## Acylcarnitines in mouse CD8 T cells recovered after bone marrow transplantation (control recipients)

Donor T cells were transferred into mice undergoing bone marrow transplantation, and CD8 T cells were magnetically purified from the recipients seven days later. These cells come from the control group of a study of T cell metabolism in graft-versus-host disease. Acylcarnitines are fatty acids and other acyl groups joined to carnitine. This linkage lets them be carried into mitochondria for beta-oxidation, so their pattern gives a view of fatty acid and amino acid catabolism.

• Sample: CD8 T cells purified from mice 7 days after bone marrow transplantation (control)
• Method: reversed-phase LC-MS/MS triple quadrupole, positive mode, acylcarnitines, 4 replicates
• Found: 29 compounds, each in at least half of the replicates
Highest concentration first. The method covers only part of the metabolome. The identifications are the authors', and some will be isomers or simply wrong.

• Carnitine
• CAR 2:0
• CAR 3:0
• CAR 16:1
• CAR 4:0
• CAR 14:1
• CAR 20:3
• Glutarylcarnitine
• CAR 6:0
• Isovalerylcarnitine
• CAR 12:1
• CAR 16:0
• CAR 18:2;OH
• CAR 8:0
• CAR 14:0
• CAR 20:4
• CAR 10:0
• CAR 16:0;OH
• CAR 20:2
• CAR 20:1
• CAR 18:2
• CAR 14:0;OH
• CAR 18:0
• CAR 10:1
• CAR 12:0
• CAR 18:1
• CAR 8:1
• CAR 14:2
• CAR 12:0;OH

Free carnitine is the largest share of the measured pool, followed by acetylcarnitine and propionylcarnitine, so short-chain species predominate. Long-chain saturated species such as palmitoyl- and stearoylcarnitine are comparatively minor. CAR 16:1 and CAR 14:1 exceed their saturated counterparts CAR 16:0 and CAR 14:0.